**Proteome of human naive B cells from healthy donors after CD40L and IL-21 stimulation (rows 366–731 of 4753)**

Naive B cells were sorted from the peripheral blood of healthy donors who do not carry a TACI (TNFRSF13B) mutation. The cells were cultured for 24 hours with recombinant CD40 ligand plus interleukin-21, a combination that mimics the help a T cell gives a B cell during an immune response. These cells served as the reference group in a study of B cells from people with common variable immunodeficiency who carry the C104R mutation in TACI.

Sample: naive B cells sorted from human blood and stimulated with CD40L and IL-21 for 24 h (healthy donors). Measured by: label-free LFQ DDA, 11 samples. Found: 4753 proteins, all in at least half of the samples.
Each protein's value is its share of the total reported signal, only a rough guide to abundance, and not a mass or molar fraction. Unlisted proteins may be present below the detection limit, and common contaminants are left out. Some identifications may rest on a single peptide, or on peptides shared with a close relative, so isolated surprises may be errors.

DDX3X (ATP-dependent RNA helicase DDX3X): 510 ppm; DCK (Deoxycytidine kinase): 510 ppm; COX5A (Cytochrome c oxidase subunit 5A, mitochondrial): 510 ppm; CAPZA2 (F-actin-capping protein subunit alpha-2): 500 ppm; APOC3 (Apolipoprotein C-III): 490 ppm; FERMT3 (Fermitin family homolog 3): 490 ppm; SP100 (Nuclear autoantigen Sp-100): 490 ppm; FKBP4 (Peptidyl-prolyl cis-trans isomerase FKBP4): 490 ppm; RPS17 (Small ribosomal subunit protein eS17): 480 ppm; DDB1 (DNA damage-binding protein 1): 480 ppm; DBI (Acyl-CoA-binding protein): 480 ppm; HMHA1: 480 ppm; NACA: 480 ppm; RAB7A (Ras-related protein Rab-7a): 480 ppm; LASP1 (LIM and SH3 domain protein 1): 480 ppm; IDH2 (Isocitrate dehydrogenase [NADP], mitochondrial): 480 ppm; ECHS1 (Enoyl-CoA hydratase, mitochondrial): 470 ppm; SF3B2 (Splicing factor 3B subunit 2): 470 ppm; PNPT1 (Polyribonucleotide nucleotidyltransferase 1, mitochondrial): 470 ppm; RPS25 (Small ribosomal subunit protein eS25): 470 ppm; HSD17B10 (3-hydroxyacyl-CoA dehydrogenase type-2): 470 ppm; VARS: 470 ppm; ELAVL1 (ELAV-like protein 1): 470 ppm; PDCD4 (Programmed cell death protein 4): 470 ppm; SUMO2 (Small ubiquitin-related modifier 2): 470 ppm; CAPN1 (Calpain-1 catalytic subunit): 460 ppm; SNRPD2 (Small nuclear ribonucleoprotein Sm D2): 460 ppm.
PSMA6 (Proteasome subunit alpha type-6): 460 ppm; RTCB (RNA-splicing ligase RtcB homolog): 460 ppm; RPL23 (Large ribosomal subunit protein uL14): 460 ppm; GLO1 (Lactoylglutathione lyase): 460 ppm; RPL27A (Large ribosomal subunit protein uL15): 460 ppm; YARS: 460 ppm; PGD (6-phosphogluconate dehydrogenase, decarboxylating): 450 ppm; RBBP4 (Histone-binding protein RBBP4): 450 ppm; RPL35 (Large ribosomal subunit protein uL29): 450 ppm; MAP4 (Microtubule-associated protein 4): 450 ppm; DHX15 (ATP-dependent RNA helicase DHX15): 450 ppm; RPL28 (Large ribosomal subunit protein eL28): 450 ppm; VDAC1 (Non-selective voltage-gated ion channel VDAC1): 450 ppm; AK2 (Adenylate kinase 2, mitochondrial): 450 ppm; APRT (Adenine phosphoribosyltransferase): 450 ppm; PSMA5 (Proteasome subunit alpha type-5): 450 ppm; CD48 (CD48 antigen): 450 ppm; RPL9 (Large ribosomal subunit protein uL6): 450 ppm; SH3BGRL3 (SH3 domain-binding glutamic acid-rich-like protein 3): 440 ppm; SMCHD1 (Structural maintenance of chromosomes flexible hinge domain-containing protein 1): 440 ppm; G3BP1 (Ras GTPase-activating protein-binding protein 1): 440 ppm; ARPC5 (Actin-related protein 2/3 complex subunit 5): 440 ppm; CNN2 (Calponin-2): 440 ppm; FABP5 (Fatty acid-binding protein 5): 440 ppm; MS4A1 (B-lymphocyte antigen CD20): 440 ppm; TMSB10 (Thymosin beta-10): 440 ppm; SRSF2 (Serine/arginine-rich splicing factor 2): 440 ppm.
RPLP1 (Large ribosomal subunit protein P1): 440 ppm; COPA (Coatomer subunit alpha): 430 ppm; AKR1A1 (Aldo-keto reductase family 1 member A1): 430 ppm; ARHGAP17 (Rho GTPase-activating protein 17): 430 ppm; EIF3C/EIF3CL (Eukaryotic translation initiation factor 3 subunit C): 430 ppm; PSMA1 (Proteasome subunit alpha type-1): 430 ppm; THRAP3 (Thyroid hormone receptor-associated protein 3): 430 ppm; RNH1 (Ribonuclease inhibitor): 430 ppm; TPM4 (Tropomyosin alpha-4 chain): 420 ppm; CD74 (HLA class II histocompatibility antigen gamma chain): 420 ppm; IGKC (Immunoglobulin kappa constant): 420 ppm; RPL34 (Large ribosomal subunit protein eL34): 420 ppm; SMC1A (Structural maintenance of chromosomes protein 1A): 420 ppm; ST13/ST13P5/ST13P4 (Hsc70-interacting protein): 420 ppm; SF3A1 (Splicing factor 3A subunit 1): 420 ppm; STK4 (Serine/threonine-protein kinase 4): 420 ppm; UQCRC2 (Cytochrome b-c1 complex subunit 2, mitochondrial): 420 ppm; ERH (Enhancer of rudimentary homolog): 420 ppm; EIF4A3 (Eukaryotic initiation factor 4A-III): 420 ppm; RUVBL2 (RuvB-like 2): 420 ppm; GRHPR (Glyoxylate reductase/hydroxypyruvate reductase): 410 ppm; PDIA4 (Protein disulfide-isomerase A4): 410 ppm; BTK (Tyrosine-protein kinase BTK): 410 ppm; BCAP31 (B-cell receptor-associated protein 31): 410 ppm; FNBP1 (Formin-binding protein 1): 410 ppm; ARHGEF1 (Rho guanine nucleotide exchange factor 1): 410 ppm; GNB2 (Guanine nucleotide-binding protein G(I)/G(S)/G(T) subunit beta-2): 410 ppm.
NASP (Nuclear autoantigenic sperm protein): 410 ppm; LMNA (Prelamin-A/C): 410 ppm; PRPS1 (Ribose-phosphate pyrophosphokinase 1): 410 ppm; RAB1A (Ras-related protein Rab-1A): 410 ppm; HK1 (Hexokinase-1): 400 ppm; CYFIP2 (Cytoplasmic FMR1-interacting protein 2): 400 ppm; HLA-C (HLA class I histocompatibility antigen, C alpha chain): 400 ppm; SNRPD1 (Small nuclear ribonucleoprotein Sm D1): 400 ppm; PTGES3 (Prostaglandin E synthase 3): 400 ppm; HDGF (Hepatoma-derived growth factor): 400 ppm; DOCK2 (Dedicator of cytokinesis protein 2): 400 ppm; SNRPN/SNRPB (Small nuclear ribonucleoprotein-associated protein N): 400 ppm; ESD (S-formylglutathione hydrolase): 400 ppm; RANBP2 (E3 SUMO-protein ligase RanBP2): 400 ppm; NUDC (Nuclear migration protein nudC): 400 ppm; EIF2S3 (Eukaryotic translation initiation factor 2 subunit 3): 400 ppm; RPS21 (Small ribosomal subunit protein eS21): 400 ppm; PAK2 (Serine/threonine-protein kinase PAK 2): 400 ppm; ZNF93 (Zinc finger protein 93): 400 ppm, found in 10 of 11; EIF3B (Eukaryotic translation initiation factor 3 subunit B): 400 ppm; RPL24 (Large ribosomal subunit protein eL24): 400 ppm; ILF2 (Interleukin enhancer-binding factor 2): 400 ppm; SYK (Tyrosine-protein kinase SYK): 400 ppm; PRDX3 (Thioredoxin-dependent peroxide reductase, mitochondrial): 400 ppm; RECQL (ATP-dependent DNA helicase Q1): 390 ppm; CHMP4B (Charged multivesicular body protein 4b): 390 ppm; 4685: 390 ppm.
PSMA7 (Proteasome subunit alpha type-7): 390 ppm; EIF3I (Eukaryotic translation initiation factor 3 subunit I): 390 ppm; HNRNPUL1 (Heterogeneous nuclear ribonucleoprotein U-like protein 1): 390 ppm; HMGN2 (Non-histone chromosomal protein HMG-17): 390 ppm; DECR1 (2,4-dienoyl-CoA reductase [(3E)-enoyl-CoA-producing], mitochondrial): 390 ppm; RPS5 (Small ribosomal subunit protein uS7): 390 ppm; YWHAG (14-3-3 protein gamma): 380 ppm; RPN1 (Dolichyl-diphosphooligosaccharide--protein glycosyltransferase subunit 1): 380 ppm; XPO1 (Exportin-1): 380 ppm; NUTF2 (Nuclear transport factor 2): 380 ppm; FLOT1 (Flotillin-1): 380 ppm; MTHFD1 (C-1-tetrahydrofolate synthase, cytoplasmic): 380 ppm; EVL (Ena/VASP-like protein): 380 ppm; TRA2B (Transformer-2 protein homolog beta): 380 ppm; GDI1 (Rab GDP dissociation inhibitor alpha): 380 ppm; ECH1 (Delta(3,5)-Delta(2,4)-dienoyl-CoA isomerase, mitochondrial): 380 ppm; UBTF (Nucleolar transcription factor 1): 370 ppm; RPL13A (Large ribosomal subunit protein uL13): 370 ppm; HCFC1 (Host cell factor 1): 370 ppm; SYNCRIP (Heterogeneous nuclear ribonucleoprotein Q): 370 ppm; EIF4G1 (Eukaryotic translation initiation factor 4 gamma 1): 370 ppm; ADH5 (Alcohol dehydrogenase class-3): 370 ppm; CHD4 (Chromodomain-helicase-DNA-binding protein 4): 370 ppm; SRRT (Serrate RNA effector molecule homolog): 370 ppm; ATP5C1: 370 ppm; HIST2H2AB: 370 ppm; SNRNP70 (U1 small nuclear ribonucleoprotein 70 kDa): 370 ppm.
SRM (Spermidine synthase): 370 ppm; LRRCC1 (Leucine-rich repeat and coiled-coil domain-containing protein 1): 370 ppm; LIMD2 (LIM domain-containing protein 2): 370 ppm; IPO4 (Importin-4): 370 ppm; TOP2B (DNA topoisomerase 2-beta): 370 ppm; UGP2 (UTP--glucose-1-phosphate uridylyltransferase): 370 ppm; RUVBL1 (RuvB-like 1): 370 ppm; DEK (Protein DEK): 360 ppm; SMC3 (Structural maintenance of chromosomes protein 3): 360 ppm; GOT2 (Aspartate aminotransferase, mitochondrial): 360 ppm; CYBB (NADPH oxidase 2): 360 ppm; DNPEP (Aspartyl aminopeptidase): 360 ppm; GLOD4 (Glyoxalase domain-containing protein 4): 360 ppm; SNX5 (Sorting nexin-5): 360 ppm; DKC1 (H/ACA ribonucleoprotein complex subunit DKC1): 360 ppm; VDAC2 (Non-selective voltage-gated ion channel VDAC2): 360 ppm; AARS: 360 ppm; TWF2 (Twinfilin-2): 360 ppm; HSPH1 (Heat shock protein 105 kDa): 360 ppm; EIF2S1 (Eukaryotic translation initiation factor 2 subunit 1): 360 ppm; RPL31 (Large ribosomal subunit protein eL31): 360 ppm; GSTO1 (Glutathione S-transferase omega-1): 360 ppm; ATP5O: 360 ppm; LUC7L2 (Putative RNA-binding protein Luc7-like 2): 350 ppm; PSMD11 (26S proteasome non-ATPase regulatory subunit 11): 350 ppm; UBA6 (Ubiquitin-like modifier-activating enzyme 6): 350 ppm; TPT1 (Translationally-controlled tumor protein): 350 ppm.
PSMD2 (26S proteasome non-ATPase regulatory subunit 2): 350 ppm; PSMB8 (Proteasome subunit beta type-8): 350 ppm; GTF2I (General transcription factor II-I): 350 ppm; ARHGAP25 (Rho GTPase-activating protein 25): 350 ppm; NCKAP1L (Nck-associated protein 1-like): 350 ppm; SAFB (Scaffold attachment factor B1): 350 ppm; HDHD3 (Haloacid dehalogenase-like hydrolase domain-containing protein 3): 350 ppm; ALYREF (THO complex subunit 4): 350 ppm; RALY (RNA-binding protein Raly): 340 ppm; NSFL1C (NSFL1 cofactor p47): 340 ppm; TARS: 340 ppm; PLIN3 (Perilipin-3): 340 ppm; SRP14 (Signal recognition particle 14 kDa protein): 340 ppm; ANXA11 (Annexin A11): 340 ppm; EEF1B2 (Elongation factor 1-beta): 340 ppm; ETFA (Electron transfer flavoprotein subunit alpha, mitochondrial): 340 ppm; EIF3L (Eukaryotic translation initiation factor 3 subunit L): 340 ppm; MVP (Major vault protein): 340 ppm; ACIN1 (Apoptotic chromatin condensation inducer in the nucleus): 340 ppm; ESYT1 (Extended synaptotagmin-1): 340 ppm; CBX3 (Chromobox protein homolog 3): 340 ppm; CAMK2D (Calcium/calmodulin-dependent protein kinase type II subunit delta): 340 ppm; NPEPPS (Puromycin-sensitive aminopeptidase): 330 ppm; NFKB2 (Nuclear factor NF-kappa-B p100 subunit): 330 ppm; CD37 (Leukocyte antigen CD37): 330 ppm; TAF15 (TATA-binding protein-associated factor 2N): 330 ppm; PML (Protein PML): 330 ppm.
PPA1 (Inorganic pyrophosphatase): 330 ppm; SUCLG1 (Succinate--CoA ligase [ADP/GDP-forming] subunit alpha, mitochondrial): 330 ppm; SARS: 330 ppm; DAZAP1 (DAZ-associated protein 1): 330 ppm; C21orf33: 320 ppm; EIF1/EIF1B (Eukaryotic translation initiation factor 1): 320 ppm; ERP29 (Endoplasmic reticulum resident protein 29): 320 ppm; PDIA6 (Protein disulfide-isomerase A6): 320 ppm; ATP5F1: 320 ppm; SRRM2 (Serine/arginine repetitive matrix protein 2): 320 ppm; U2AF2 (Splicing factor U2AF 65 kDa subunit): 320 ppm; GCN1L1: 320 ppm; COPB1 (Coatomer subunit beta): 320 ppm; PDHB (Pyruvate dehydrogenase E1 component subunit beta, mitochondrial): 320 ppm; CAPNS1 (Calpain small subunit 1): 320 ppm; IARS: 320 ppm; DNM2 (Dynamin-2): 320 ppm; CRYZ (Quinone oxidoreductase): 320 ppm; GPX1 (Glutathione peroxidase 1): 320 ppm; HNRNPH3 (Heterogeneous nuclear ribonucleoprotein H3): 310 ppm; RPS23 (Small ribosomal subunit protein uS12): 310 ppm; HNRNPDL (Heterogeneous nuclear ribonucleoprotein D-like): 310 ppm; STAT1 (Signal transducer and activator of transcription 1-alpha/beta): 310 ppm; OTUB1 (Ubiquitin thioesterase OTUB1): 310 ppm; RPL22 (Large ribosomal subunit protein eL22): 310 ppm; GNB1 (Guanine nucleotide-binding protein G(I)/G(S)/G(T) subunit beta-1): 310 ppm; PROSC: 310 ppm.
OGDH (2-oxoglutarate dehydrogenase complex component E1): 310 ppm; PSIP1 (PC4 and SFRS1-interacting protein): 310 ppm; SUPT16H (FACT complex subunit SPT16): 310 ppm; PSMA4 (Proteasome subunit alpha type-4): 310 ppm; NAMPT (Nicotinamide phosphoribosyltransferase): 310 ppm; RAB11B (Ras-related protein Rab-11B): 310 ppm; GATAD2A (Transcriptional repressor p66-alpha): 310 ppm; TOP1 (DNA topoisomerase 1): 310 ppm; C1QBP (Complement component 1 Q subcomponent-binding protein, mitochondrial): 300 ppm; SARNP (SAP domain-containing ribonucleoprotein): 300 ppm; HYOU1 (Hypoxia up-regulated protein 1): 300 ppm; RPS26/RPS26P11 (Small ribosomal subunit protein eS26): 300 ppm; RPS15 (Small ribosomal subunit protein uS19): 300 ppm; USP7 (Ubiquitin carboxyl-terminal hydrolase 7): 300 ppm; SNRPD3 (Small nuclear ribonucleoprotein Sm D3): 300 ppm; DNAJC8 (DnaJ homolog subfamily C member 8): 300 ppm; IDH3A (Isocitrate dehydrogenase [NAD] subunit alpha, mitochondrial): 300 ppm; SF1 (Splicing factor 1): 300 ppm; TPD52 (Tumor protein D52): 300 ppm; PAICS (Bifunctional phosphoribosylaminoimidazole carboxylase/phosphoribosylaminoimidazole succinocarboxamide synthetase): 300 ppm; RSL1D1 (Ribosomal L1 domain-containing protein 1): 290 ppm; TRAF1 (TNF receptor-associated factor 1): 290 ppm; ATP1A1 (Sodium/potassium-transporting ATPase subunit alpha-1): 290 ppm; ANXA7 (Annexin A7): 290 ppm; CUL5 (Cullin-5): 290 ppm; DDX6 (Probable ATP-dependent RNA helicase DDX6): 290 ppm; SMARCC2 (SWI/SNF complex subunit SMARCC2): 290 ppm.
SH3BGRL (Adapter SH3BGRL): 290 ppm; 4687: 290 ppm; GART (Trifunctional purine biosynthetic protein adenosine-3): 290 ppm; LPXN (Leupaxin): 290 ppm; SAMM50 (Sorting and assembly machinery component 50 homolog): 290 ppm; ARL8B (ADP-ribosylation factor-like protein 8B): 290 ppm; COPB2 (Coatomer subunit beta'): 290 ppm; SMARCA5 (SWI/SNF-related matrix-associated actin-dependent regulator of chromatin subfamily A member 5): 290 ppm; DOCK8 (Dedicator of cytokinesis protein 8): 290 ppm; CD22 (B-cell receptor CD22): 290 ppm; TAPBP (Tapasin): 290 ppm; CYB5R3 (NADH-cytochrome b5 reductase 3): 290 ppm; PSMC4 (26S proteasome regulatory subunit 6B): 290 ppm; ABRACL (Costars family protein ABRACL): 280 ppm; ATP5H: 280 ppm; FN1 (Fibronectin): 280 ppm; ANXA4 (Annexin A4): 280 ppm; GARS: 280 ppm; ANKRD44 (Serine/threonine-protein phosphatase 6 regulatory ankyrin repeat subunit B): 280 ppm; WDFY4 (WD repeat- and FYVE domain-containing protein 4): 280 ppm; U2AF1 (Splicing factor U2AF 35 kDa subunit): 280 ppm; PFAS (Phosphoribosylformylglycinamidine synthase): 280 ppm; LYN (Tyrosine-protein kinase Lyn): 280 ppm; TCOF1 (Treacle protein): 280 ppm; SEMA7A (Semaphorin-7A): 280 ppm; RPS15A (Small ribosomal subunit protein uS8): 280 ppm; PCK2 (Phosphoenolpyruvate carboxykinase [GTP], mitochondrial): 280 ppm.
EFHD2 (EF-hand domain-containing protein D2): 280 ppm; PUF60 (Poly(U)-binding-splicing factor PUF60): 280 ppm; NSF (Vesicle-fusing ATPase): 280 ppm; TAP2 (Antigen peptide transporter 2): 280 ppm; MTA2 (Metastasis-associated protein MTA2): 280 ppm; EIF4B (Eukaryotic translation initiation factor 4B): 270 ppm; AP1B1 (AP-1 complex subunit beta-1): 270 ppm; POLR2A (DNA-directed RNA polymerase II subunit RPB1): 270 ppm; RPL35A (Large ribosomal subunit protein eL33): 270 ppm; ACADM (Medium-chain specific acyl-CoA dehydrogenase, mitochondrial): 270 ppm; GSPT1 (Eukaryotic peptide chain release factor GTP-binding subunit ERF3A): 270 ppm; APPL1 (DCC-interacting protein 13-alpha): 270 ppm; PSMC5 (26S proteasome regulatory subunit 8): 270 ppm; SLC25A5 (ADP/ATP translocase 2): 270 ppm; STX7 (Syntaxin-7): 270 ppm; ARPC1B (Actin-related protein 2/3 complex subunit 1B): 270 ppm; DNAJA1 (DnaJ homolog subfamily A member 1): 270 ppm; LRRFIP1 (Leucine-rich repeat flightless-interacting protein 1): 270 ppm; EWSR1 (RNA-binding protein EWS): 270 ppm; EPB41L2 (Band 4.1-like protein 2): 270 ppm; S100A8 (Protein S100-A8): 270 ppm; S100A6 (Protein S100-A6): 270 ppm; REL (Proto-oncogene c-Rel): 270 ppm; DDOST (Dolichyl-diphosphooligosaccharide--protein glycosyltransferase 48 kDa subunit): 270 ppm; SRSF7 (Serine/arginine-rich splicing factor 7): 270 ppm; PNN (Pinin): 270 ppm; SQRDL: 270 ppm.
MAPK1 (Mitogen-activated protein kinase 1): 260 ppm; HADH (Hydroxyacyl-coenzyme A dehydrogenase, mitochondrial): 260 ppm; PSMB1 (Proteasome subunit beta type-1): 260 ppm; CDC37 (Hsp90 co-chaperone Cdc37): 260 ppm; USP5 (Ubiquitin carboxyl-terminal hydrolase 5): 260 ppm; TFAM (Transcription factor A, mitochondrial): 260 ppm; PDHA1 (Pyruvate dehydrogenase E1 component subunit alpha, somatic form, mitochondrial): 260 ppm; NUP210 (Nuclear pore membrane glycoprotein 210): 260 ppm; STRAP (Serine-threonine kinase receptor-associated protein): 260 ppm; HLA-DQB1 (HLA class II histocompatibility antigen, DQ beta 1 chain): 260 ppm; GMFG (Glia maturation factor gamma): 260 ppm; STAT5A (Signal transducer and activator of transcription 5A): 260 ppm; FUS (RNA-binding protein FUS): 260 ppm; TCERG1 (Transcription elongation regulator 1): 260 ppm; MAT2A (S-adenosylmethionine synthase isoform type-2): 260 ppm; PSMA3 (Proteasome subunit alpha type-3): 260 ppm; ACAT1 (Acetyl-CoA acetyltransferase, mitochondrial): 260 ppm; PSMD1 (26S proteasome non-ATPase regulatory subunit 1): 260 ppm; IRF4 (Interferon regulatory factor 4): 260 ppm; SRI (Sorcin): 250 ppm; CSDE1 (Cold shock domain-containing protein E1): 250 ppm; RPA1 (Replication protein A 70 kDa DNA-binding subunit): 250 ppm; RBM8A (RNA-binding protein 8A): 250 ppm; UBA2 (SUMO-activating enzyme subunit 2): 250 ppm; LARS: 250 ppm; SF3A3 (Splicing factor 3A subunit 3): 250 ppm; BUB3 (Mitotic checkpoint protein BUB3): 250 ppm.
SRSF4 (Serine/arginine-rich splicing factor 4): 250 ppm; SEC31A (Protein transport protein Sec31A): 250 ppm; DLD (Dihydrolipoyl dehydrogenase, mitochondrial): 250 ppm; GLS (Glutaminase kidney isoform, mitochondrial): 250 ppm; ALDOC (Fructose-bisphosphate aldolase C): 250 ppm; EML4 (Echinoderm microtubule-associated protein-like 4): 250 ppm; STK10 (Serine/threonine-protein kinase 10): 250 ppm; PSMC1 (26S proteasome regulatory subunit 4): 250 ppm; MT-CO2 (Cytochrome c oxidase subunit 2): 250 ppm; CAST (Calpastatin): 250 ppm; ABHD10 (Palmitoyl-protein thioesterase ABHD10, mitochondrial): 250 ppm; GLRX3 (Glutaredoxin-3): 250 ppm; IPO5 (Importin-5): 240 ppm; SSRP1 (FACT complex subunit SSRP1): 240 ppm; RPS28 (Small ribosomal subunit protein eS28): 240 ppm; RNF213 (E3 ubiquitin-protein ligase RNF213): 240 ppm; ACADVL (Very long-chain specific acyl-CoA dehydrogenase, mitochondrial): 240 ppm; SNRNP40 (U5 small nuclear ribonucleoprotein 40 kDa protein): 240 ppm; ETFB (Electron transfer flavoprotein subunit beta): 240 ppm; ATP6V1A (V-type proton ATPase catalytic subunit A): 240 ppm; SEC22B (Vesicle-trafficking protein SEC22b): 240 ppm; TBL3 (Transducin beta-like protein 3): 240 ppm; S100A9 (Protein S100-A9): 240 ppm; NCF1/NCF1B (Neutrophil cytosol factor 1): 240 ppm; COPG1 (Coatomer subunit gamma-1): 240 ppm; NOLC1 (Nucleolar and coiled-body phosphoprotein 1): 240 ppm; QARS: 240 ppm.
ENSA (Alpha-endosulfine): 240 ppm; PRKAR1A (cAMP-dependent protein kinase type I-alpha regulatory subunit): 240 ppm; PSMB4 (Proteasome subunit beta type-4): 240 ppm; COX5B (Cytochrome c oxidase subunit 5B, mitochondrial): 240 ppm; ARHGEF2 (Rho guanine nucleotide exchange factor 2): 230 ppm; PAFAH1B1 (Platelet-activating factor acetylhydrolase IB subunit beta): 230 ppm; DLST (Dihydrolipoyllysine-residue succinyltransferase component of 2-oxoglutarate dehydrogenase complex, mitochondrial): 230 ppm; RANBP1 (Ran-specific GTPase-activating protein): 230 ppm; RPL37A (Large ribosomal subunit protein eL43): 230 ppm; PPIG (Peptidyl-prolyl cis-trans isomerase G): 230 ppm; EIF3D (Eukaryotic translation initiation factor 3 subunit D): 230 ppm; VPS13C (Intermembrane lipid transfer protein VPS13C): 230 ppm; PPA2 (Inorganic pyrophosphatase 2, mitochondrial): 230 ppm; OSTF1 (Osteoclast-stimulating factor 1): 230 ppm; RCSD1 (CapZ-interacting protein): 230 ppm.